## Sus scrofa SLMAP, Sarcolemma associated protein

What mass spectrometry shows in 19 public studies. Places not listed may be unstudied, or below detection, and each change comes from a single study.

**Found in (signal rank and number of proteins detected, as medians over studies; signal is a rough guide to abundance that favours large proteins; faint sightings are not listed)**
granulosa cells	#72 of 3100 (1 study)
longissimus dorsi muscle	#270 of 5100 (1 study)
fermented sausage (Sus scrofa with Lactococcus lactis)	#210 of 1900 (1 study)
heart left ventricle	#320 of 2400 (2 studies, 310 to 330)
heart	#250 of 1400 (1 study)
heart	#400 of 2400 (1 study)
small intestine submucosa	#420 of 1300 (1 study)
skeletal muscle	#880 of 3000 (1 study)
endometrium	#1200 of 5100 (1 study)
anterior pituitary cells	#1600 of 6400 (1 study)
lung	#1500 of 4600 (1 study)
lung	#1800 of 6100 (1 study)
lung lower lobe	#1400 of 3200 (1 study)
vocal fold	#1000 of 1600 (1 study)
lung upper lobe	#1400 of 2900 (1 study)
pancreatic ductal organoids	#2500 of 8300 (1 study)
pancreas	#3100 of 6500 (2 studies, 2700 to 3400)
caudate nucleus	#3300 of 5100 (1 study)
pituitary gland	#3900 of 6400 (1 study)

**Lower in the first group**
6 months vs 0 months old, large-body Lijiang pigs [longissimus dorsi muscle of large-body Lijiang pigs]: 1.7× (n=3)